**Protein crumbs homolog 3 (CRB3), Homo sapiens**

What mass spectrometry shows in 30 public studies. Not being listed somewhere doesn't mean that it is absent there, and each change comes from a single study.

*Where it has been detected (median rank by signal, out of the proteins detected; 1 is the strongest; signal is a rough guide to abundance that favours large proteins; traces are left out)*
- rectal cancer; no. 1900 of 4000 (1 study)
- RCC4 cells; no. 3000 of 6300 (1 study)
- EBC-1 cells; no. 2700 of 5000 (2 studies, 1800 to 3700)
- bronchial epithelial cells (Homo sapiens with Severe acute respiratory syndrome coronavirus 2); no. 3000 of 5400 (1 study)
- bronchial epithelial cells (Homo sapiens with Severe acute respiratory syndrome-related coronavirus); no. 3200 of 5400 (1 study)
- colon goblet cells; no. 3700 of 6800 (1 study)
- sperm; no. 3900 of 6800 (2 studies, 3100 to 4600)
- SW1463 cells; no. 4400 of 8600 (1 study)
- 22Rv1 cells; no. 3500 of 5200 (1 study)
- intestinal organoid monolayers (Homo sapiens with microbial community); no. 4000 of 6300 (1 study)
- prostate cancer cells; no. 4900 of 9600 (1 study)
- bronchial epithelial cells; no. 3800 of 5500 (1 study)
- HT-29 cells; no. 5100 of 9400 (2 studies, 4900 to 5300)
- ovarian tumor; no. 5300 of 8900 (1 study)
- jejunal enteroids; no. 4600 of 6700 (1 study)
- DLD-1 cells; no. 5600 of 9300 (2 studies, 5600 to 5700)
- colon organoids; no. 5100 of 7500 (1 study)
- iPSC-derived cardiomyocytes; no. 7000 of 11000 (1 study)
- Merkel cell carcinoma xenograft tumor (Homo sapiens with Mus musculus); no. 7400 of 11000 (1 study)

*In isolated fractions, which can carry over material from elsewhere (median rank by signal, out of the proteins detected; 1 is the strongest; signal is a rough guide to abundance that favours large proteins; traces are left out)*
- urine, extracellular vesicles; no. 320 of 2200 (2 studies, 280 to 370)
- amniotic fluid, extracellular vesicles; no. 440 of 2600 (2 studies, 340 to 530)

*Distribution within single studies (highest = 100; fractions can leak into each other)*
- HCC1187 cells 100, HCC70 cells 86, HCC1937 cells 85, SK-BR-3 cells 79, down to HCC1569 cells 46
- HCC1419 cells 100, SUM149PT cells 98, HCC1143 cells 83, T47D cells 71, down to MDA-MB-157 cells 33

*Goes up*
- SARS-CoV-2 infection vs mock, both vehicle-treated, in primary normal human bronchial epithelial cells (NHBE) grown in culture: 1.9x (n=6)
- ancestral SARS-CoV-2 (7 days) vs UV-inactivated ancestral virus, in human Calu-3 lung adenocarcinoma cells: 1.3x (n=3)
- differentiated cells vs stem cells, in differentiated epithelial cells of human colon organoids grown in vitro vs stem cells of human colon organoids grown in vitro: 1.8x (n=3)
- goblet cells vs stem cells, in goblet cells of human colon organoids grown in vitro vs stem cells of human colon organoids grown in vitro: 1.9x (n=3)
- long-term zinc treatment vs untreated, in human PC-3 prostate cancer cells: quantified only in PC-3 zinc (n=3)

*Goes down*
- squamous cell carcinoma vs adenocarcinoma, in early-stage non-small cell lung cancer tumours: 1.4x (n=32)
- large cell neuroendocrine carcinoma vs adenocarcinoma, in early-stage non-small cell lung cancer tumours: 1.6x (n=10)
- SW620 vs SW480 cells, in human SW620 colorectal adenocarcinoma cells vs human SW480 colorectal adenocarcinoma cells: 2x (n=3)

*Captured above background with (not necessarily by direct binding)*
- StcE E447D pull-down vs unenriched lysate, in StcE E447D mucin pull-downs from human OVCAR-3 ovarian cancer cell lysate vs human OVCAR-3 ovarian cancer cell lysate: 230x (n=3)
- StcE E447D pull-down vs unenriched lysate, in StcE E447D mucin pull-downs from human SK-BR-3 breast cancer cell lysate vs human SK-BR-3 breast cancer cell lysate: 140x (n=3)

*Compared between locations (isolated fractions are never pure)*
- membrane/organelle fraction vs cytosol, resting cells, in Homo sapiens CD4+ T cells: 2.6x higher (n=3)

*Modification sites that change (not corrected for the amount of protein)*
- Y93 phosphotyrosine (Q9BUF7): ETC-159 (56 h) vs vehicle, in orthotopic xenograft tumours of human HPAF-II pancreatic cancer cells in NSG mice: 2.1x higher (n=5)